Gallus gallus VEZF1 – Uncharacterized protein

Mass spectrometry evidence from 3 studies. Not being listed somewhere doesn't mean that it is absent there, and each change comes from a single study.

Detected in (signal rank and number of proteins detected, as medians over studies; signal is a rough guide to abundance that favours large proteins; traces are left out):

- bursa of Fabricius (Gallus gallus with Reticuloendotheliosis virus) | no. 2700 of 5600 (1 study)
- chondrogenic micromass culture | no. 3400 of 5900 (1 study)

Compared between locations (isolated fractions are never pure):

- migrasomes (collagen) vs cell body, in Gallus gallus embryo cells: 1.6x lower (n=3)